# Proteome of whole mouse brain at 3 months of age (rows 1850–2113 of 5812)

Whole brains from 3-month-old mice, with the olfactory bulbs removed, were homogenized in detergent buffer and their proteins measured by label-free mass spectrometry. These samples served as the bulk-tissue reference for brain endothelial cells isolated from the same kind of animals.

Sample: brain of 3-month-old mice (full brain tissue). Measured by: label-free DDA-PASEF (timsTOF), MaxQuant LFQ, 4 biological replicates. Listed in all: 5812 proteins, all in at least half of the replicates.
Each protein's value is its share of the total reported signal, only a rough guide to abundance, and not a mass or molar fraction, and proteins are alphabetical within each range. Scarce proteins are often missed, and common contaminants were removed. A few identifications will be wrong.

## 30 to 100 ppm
* Iron-sulfur clusters transporter ABCB7, mitochondrial (Abcb7)
* ATP-binding cassette sub-family D member 3 (Abcd3)
* ATP-binding cassette sub-family E member 1 (Abce1)
* Palmitoyl-protein thioesterase ABHD10, mitochondrial (Abhd10)
* Monoacylglycerol lipase ABHD6 (Abhd6)
* Medium-chain specific acyl-CoA dehydrogenase, mitochondrial (Acadm)
* Very long-chain specific acyl-CoA dehydrogenase, mitochondrial (Acadvl)
* Acyl-coenzyme A thioesterase 1 (Acot1)
* Long-chain-fatty-acid--CoA ligase 4 (Acsl4)
* Alpha-actinin-2 (Actn2)
* Acylphosphatase-2 (Acyp2)
* Disintegrin and metalloproteinase domain-containing protein 11 (Adam11)
* Adenylate cyclase type 9 (Adcy9)
* 2-aminoethanethiol dioxygenase (Ado)
* Adenylosuccinate lyase (Adsl)
* Mitochondrial inner membrane m-AAA protease component AFG3L2 (Afg3l2)
* Arf-GAP domain and FG repeat-containing protein 1 (Agfg1)
* 1-acyl-sn-glycerol-3-phosphate acyltransferase gamma (Agpat3)
* Adenylate kinase 2, mitochondrial (Ak2)
* A-kinase anchor protein 7 isoform gamma (Akap7)
* 1,5-anhydro-D-fructose reductase (Akr1e2)
* Delta-1-pyrroline-5-carboxylate synthase (Aldh18a1)
* Aldehyde dehydrogenase X, mitochondrial (Aldh1b1)
* Alsin (Als2)
* Adenine phosphoribosyltransferase (Aprt)
* ADP-ribosylation factor-like protein 1 (Arl1)
* Armadillo repeat-containing protein 6 (Armc6)
* Arf-GAP with SH3 domain, ANK repeat and PH domain-containing protein 1 (Asap1)
* Outer mitochondrial transmembrane helix translocase (Atad1)
* Alpha-tubulin N-acetyltransferase 1 (Atat1)
* Ataxin-2-like protein (Atxn2l)
* Barrier-to-autointegration factor (Banf1)
* BCAS3 microtubule associated cell migration factor (Bcas3)
* BolA-like protein 2 (Bola2)
* BolA-like protein 3 (Bola3)
* Serine/threonine-protein kinase B-raf (Braf)
* BRO1 domain-containing protein BROX (Brox)
* Transcription factor BTF3 (Btf3)
* Complement C1q subcomponent subunit C (C1qc)
* Voltage-dependent L-type calcium channel subunit beta-4 (Cacnb4)
* Calcium/calmodulin-dependent protein kinase type 1D (Camk1d)
* Calcium/calmodulin-dependent protein kinase kinase 1 (Camkk1)
* Calmodulin-regulated spectrin-associated protein 3 (Camsap3)
* Calcium-regulated heat stable protein 1 (Carhsp1)
* Cell cycle and apoptosis regulator protein 2 (Ccar2)
* Cadherin-13 (Cdh13)
* CDGSH iron-sulfur domain-containing protein 2 (Cisd2)
* Chloride intracellular channel protein 1 (Clic1)
* Methylosome subunit pICln (Clns1a)
* Putative lipid scramblase CLPTM1 (Clptm1)
* UMP-CMP kinase 2, mitochondrial (Cmpk2)
* CCHC-type zinc finger nucleic acid binding protein (Cnbp)
* Cannabinoid receptor 1 (Cnr1)
* Ciliary neurotrophic factor receptor subunit alpha (Cntfr)
* Contactin-associated protein-like 2 (Cntnap2)
* Cytochrome c oxidase assembly factor 3 homolog, mitochondrial (Coa3)
* Bifunctional coenzyme A synthase (Coasy)
* Coatomer subunit alpha (Copa)
* Coatomer subunit beta (Copb1)
* Coatomer subunit gamma-1 (Copg1)
* Coatomer subunit zeta-1 (Copz1)
* Copine-1 (Cpne1)
* Carnitine O-acetyltransferase (Crat)
* Cysteine-rich protein 1 (Crip1)
* Crooked neck-like protein 1 (Crnkl1)
* Quinone oxidoreductase (Cryz)
* Quinone oxidoreductase-like protein 2 (Cryzl2)
* Cullin-5 (Cul5)
* Diacylglycerol lipase-alpha (Dagla)
* Dynactin subunit 6 (Dctn6)
* DCN1-like protein 1 (Dcun1d1)
* Probable ATP-dependent RNA helicase DDX17 (Ddx17)
* DENN domain containing 4A (Dennd4a)
* DnaJ homolog subfamily B member 1 (Dnajb1)
* Dystrobrevin alpha (Dtna)
* 3-beta-hydroxysteroid-Delta(8),Delta(7)-isomerase (Ebp)
* Eukaryotic translation initiation factor 3 subunit C (Eif3c)
* Eukaryotic translation initiation factor 3 subunit D (Eif3d)
* Eukaryotic translation initiation factor 3 subunit E (Eif3e)
* Eukaryotic translation initiation factor 3 subunit F (Eif3f)
* Eukaryotic translation initiation factor 3 subunit I (Eif3i)
* Eukaryotic translation initiation factor 3 subunit L (Eif3l)
* Eukaryotic translation initiation factor 4 gamma 3 (Eif4g3)
* Echinoderm microtubule-associated protein-like 1 (Eml1)
* Glycerophosphocholine cholinephosphodiesterase ENPP6 (Enpp6)
* ELKS/Rab6-interacting/CAST family member 1 (Erc1)
* Erlin-2 (Erlin2)
* Phenylalanine--tRNA ligase beta subunit (Farsb)
* Farnesyl pyrophosphate synthase (Fdps)
* Fibroblast growth factor 12 (Fgf12)
* Ferritin heavy chain (Fth1)
* Far upstream element-binding protein 1 (Fubp1)
* Ras GTPase-activating protein-binding protein 1 (G3bp1)
* 2-amino-3-ketobutyrate coenzyme A ligase, mitochondrial (Gcat)
* Glutamate--cysteine ligase catalytic subunit (Gclc)
* Glutamate--cysteine ligase regulatory subunit (Gclm)
* ADP-ribosylation factor-binding protein GGA3 (Gga3)
* Glycerol kinase (Gk)
* Glucosamine-6-phosphate deaminase 1 (Gnpda1)
* Glucosamine-6-phosphate deaminase 2 (Gnpda2)
* Protein C10 (Grcc10)
* Beta-adrenergic receptor kinase 1 (Grk2)
* Glutathione reductase, mitochondrial (Gsr)
* Guanylate cyclase soluble subunit beta-1 (Gucy1b1)
* Hepatoma-derived growth factor-related protein 3 (Hdgfl3)
* Haloacid dehalogenase-like hydrolase domain-containing protein 3 (Hdhd3)
* Vigilin (Hdlbp)
* Heme-binding protein 1 (Hebp1)
* Heterogeneous nuclear ribonucleoprotein D-like (Hnrnpdl)
* Homer protein homolog 1 (Homer1)
* Protein Hook homolog 3 (Hook3)
* (3R)-3-hydroxyacyl-CoA dehydrogenase (Hsd17b8)
* Huntingtin (Htt)
* IST1 homolog (Ist1)
* Integrin beta-1 (Itgb1)
* Integral membrane protein 2C (Itm2c)
* Intersectin-1 (Itsn1)
* Kv channel-interacting protein 4 (Kcnip4)
* BTB/POZ domain-containing protein KCTD16 (Kctd16)
* Importin subunit alpha-5 (Kpna1)
* Importin subunit alpha-4 (Kpna3)
* Leucine--tRNA ligase, cytoplasmic (Lars1)
* Protein lin-7 homolog A (Lin7a)
* Leucine-rich repeat and immunoglobulin-like domain-containing nogo receptor-interacting protein 1 (Lingo1)
* Lethal(2) giant larvae protein homolog 1 (Llgl1)
* Endoplasmic reticulum junction formation protein lunapark (Lnpk)
* Lysophospholipid acyltransferase LPCAT4 (Lpcat4)
* Low-density lipoprotein receptor-related protein 1B (Lrp1b)
* Alpha-2-macroglobulin receptor-associated protein (Lrpap1)
* Protein LSM12 (Lsm12)
* Leucine zipper protein 1 (Luzp1)
* Microtubule-actin cross-linking factor 1, isoforms 1/2/3/4 (Macf1)
* ADP-ribose glycohydrolase MACROD1 (Macrod1)
* Mesencephalic astrocyte-derived neurotrophic factor (Manf)
* Microtubule-associated protein 1S (Map1s)
* Microtubule-associated protein 9 (Map9)
* Mitogen-activated protein kinase 8 (Mapk8)
* Serine/threonine-protein kinase MARK2 (Mark2)
* Methionine--tRNA ligase, cytoplasmic (Mars1)
* Nucleotidyltransferase MB21D2 (Mb21d2)
* Membrane-bound acylglycerophosphatidylinositol O-acyltransferase MBOAT7 (Mboat7)
* Methylcrotonoyl-CoA carboxylase subunit alpha, mitochondrial (Mccc1)
* Magnesium-dependent phosphatase 1 (Mdp1)
* Large ribosomal subunit protein bL12m (Mrpl12)
* Magnesium transporter MRS2 homolog, mitochondrial (Mrs2)
* Moesin (Msn)
* S-methyl-5'-thioadenosine phosphorylase (Mtap)
* Monofunctional C1-tetrahydrofolate synthase, mitochondrial (Mthfd1l)
* Phosphatidylinositol-3,5-bisphosphate 3-phosphatase MTMR2 (Mtmr2)
* Myeloid-associated differentiation marker (Myadm)
* NAD kinase 2, mitochondrial (Nadk2)
* NEDD8-activating enzyme E1 regulatory subunit (Nae1)
* N-acetylneuraminate-9-phosphate synthase (Nans)
* Neurobeachin (Nbea)
* NADH dehydrogenase [ubiquinone] 1 alpha subcomplex assembly factor 3 (Ndufaf3)
* E3 ubiquitin-protein ligase NEDD4-like (Nedd4l)
* NIF3-like protein 1 (Nif3l1)
* Deaminated glutathione amidase (Nit1)
* 5'-nucleotidase domain-containing protein 3 (Nt5dc3)
* Oligodendrocyte-myelin glycoprotein (Omg)
* [Pyruvate dehydrogenase (acetyl-transferring)] kinase isozyme 2, mitochondrial (Pdk2)
* Peflin (Pef1)
* Xaa-Pro dipeptidase (Pepd)
* Peroxisomal biogenesis factor 19 (Pex19)
* Prefoldin subunit 6 (Pfdn6)
* Phosphoacetylglucosamine mutase (Pgm3)
* Phosphatidylinositol 4,5-bisphosphate 3-kinase catalytic subunit alpha isoform (Pik3ca)
* Phosphoinositide 3-kinase regulatory subunit 4 (Pik3r4)
* Membrane-associated phosphatidylinositol transfer protein 2 (Pitpnm2)
* Perilipin-3 (Plin3)
* Phospholipid phosphatase-related protein type 2 (Plppr2)
* Plexin-A1 (Plxna1)
* Mitochondrial-processing peptidase subunit alpha (Pmpca)
* Peptidyl-prolyl cis-trans isomerase F, mitochondrial (Ppif)
* Protein phosphatase 1B (Ppm1b)
* Protein phosphatase 1F (Ppm1f)
* Protein arginine N-methyltransferase 1 (Prmt1)
* Proline dehydrogenase 1, mitochondrial (Prodh)
* Proline-rich transmembrane protein 3 (Prrt3)
* Protein prune homolog 2 (Prune2)
* 26S proteasome non-ATPase regulatory subunit 9 (Psmd9)
* Prostaglandin E synthase 2 (Ptges2)
* Prostaglandin reductase 2 (Ptgr2)
* Receptor-type tyrosine-protein phosphatase N2 (Ptprn2)
* Poly(U)-binding-splicing factor PUF60 (Puf60)
* Parvalbumin alpha (Pvalb)
* KH domain-containing RNA-binding protein QKI (Qki)
* Ras-related protein Rab-4A (Rab4a)
* Ras-related protein Rab-5B (Rab5b)
* Ran GTPase-activating protein 1 (Rangap1)
* Rap1 GTPase-activating protein 2 (Rap1gap2)
* Ras-specific guanine nucleotide-releasing factor 2 (Rasgrf2)
* RNA-binding protein 26 (Rbm26)
* Retinol-binding protein 1 (Rbp1)
* Retinol dehydrogenase 14 (Rdh14)
* RAB7A-interacting MON1-CCZ1 complex subunit 1 (Rimoc1)
* Ribulose-phosphate 3-epimerase (Rpe)
* Large ribosomal subunit protein eL29 (Rpl29)
* Ras suppressor protein 1 (Rsu1)
* SUMO-activating enzyme subunit 1 (Sae1)
* SAP domain-containing ribonucleoprotein (Sarnp)
* Sodium channel protein type 2 subunit alpha (Scn2a)
* Short coiled-coil protein (Scoc)
* Secernin-3 (Scrn3)
* Succinate dehydrogenase [ubiquinone] cytochrome b small subunit, mitochondrial (Sdhd)
* Epimerase family protein SDR39U1 (Sdr39u1)
* Splicing factor 1 (Sf1)
* Small glutamine-rich tetratricopeptide repeat-containing protein beta (Sgtb)
* Serine hydroxymethyltransferase, mitochondrial (Shmt2)
* Serine/threonine-protein kinase SIK3 (Sik3)
* Tricarboxylate transport protein, mitochondrial (Slc25a1)
* Proton myo-inositol cotransporter (Slc2a13)
* Zinc transporter ZIP10 (Slc39a10)
* Sodium- and chloride-dependent glycine transporter 2 (Slc6a5)
* Sodium/hydrogen exchanger 1 (Slc9a1)
* SRA stem-loop-interacting RNA-binding protein, mitochondrial (Slirp)
* U5 small nuclear ribonucleoprotein 200 kDa helicase (Snrnp200)
* Small nuclear ribonucleoprotein Sm D3 (Snrpd3)
* Sorting nexin-1 (Snx1)
* Sorting nexin-12 (Snx12)
* Sorting nexin-2 (Snx2)
* Sorting nexin-27 (Snx27)
* Sorting nexin-4 (Snx4)
* Signal recognition particle subunit SRP72 (Srp72)
* Serine/arginine repetitive matrix protein 2 (Srrm2)
* SURP and G-patch domain-containing protein 2 (Sugp2)
* Sulfite oxidase, mitochondrial (Suox)
* T-complex protein 11-like protein 1 (Tcp11l1)
* Transcription factor A, mitochondrial (Tfam)
* Threonine synthase-like 1 (Thnsl1)
* Nucleolysin TIAR (Tial1)
* Fructose-2,6-bisphosphatase TIGAR (Tigar)
* Mitochondrial import inner membrane translocase subunit Tim10 B (Timm10b)
* Mitochondrial import inner membrane translocase subunit Tim8 B (Timm8b)
* Talin-1 (Tln1)
* Transmembrane 9 superfamily member 2 (Tm9sf2)
* Transmembrane and coiled-coil domains protein 2 (Tmcc2)
* Calcium load-activated calcium channel (Tmco1)
* Transmembrane protein 163 (Tmem163)
* Protein disulfide-isomerase TMX3 (Tmx3)
* Mitochondrial import receptor subunit TOM34 (Tomm34)
* Trafficking protein particle complex subunit 1 (Trappc1)
* Trafficking protein particle complex subunit 5 (Trappc5)
* Tripartite motif-containing protein 3 (Trim3)
* Protein tweety homolog 3 (Ttyh3)
* Thioredoxin reductase 1, cytoplasmic (Txnrd1)
* Ubiquitin-conjugating enzyme E2 H (Ube2h)
* Ubiquitin-conjugating enzyme E2 K (Ube2k)
* E3 ubiquitin-protein ligase UBR4 (Ubr4)
* UDP-glucose:glycoprotein glucosyltransferase 1 (Uggt1)
* Ubiquitin carboxyl-terminal hydrolase 48 (Usp48)
* Utrophin (Utrn)
* Protein VAC14 homolog (Vac14)
* Vascular cell adhesion protein 1 (Vcam1)
* Vacuolar protein sorting-associated protein 26A (Vps26a)
* Vacuolar protein sorting-associated protein 28 homolog (Vps28)
* Vacuolar protein sorting-associated protein 33B (Vps33b)
* Vacuolar protein sorting-associated protein 45 (Vps45)
* Syndetin (Vps50)
* Vacuolar protein sorting-associated protein 52 homolog (Vps52)
* von Willebrand factor A domain-containing protein 5A (Vwa5a)
* Actin-binding protein WASF3 (Wasf3)
* WD repeat-containing protein 54 (Wdr54)
* CAAX prenyl protease 1 homolog (Zmpste24)